**EFHD2 (EF-hand domain family member D2) in Callithrix jacchus**

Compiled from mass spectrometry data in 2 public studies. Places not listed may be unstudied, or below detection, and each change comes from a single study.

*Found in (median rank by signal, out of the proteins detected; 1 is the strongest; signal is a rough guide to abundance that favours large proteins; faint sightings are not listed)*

testis — #400 of 2500 (1 study)
testicular peritubular cells — #480 of 2200 (1 study)

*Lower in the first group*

immortalized marmoset testicular peritubular cells (iMKTPC) in culture; bleomycin (25 µg/ml, 24 h, analysed after 10 days) vs DMSO vehicle: 1.6x (n=4)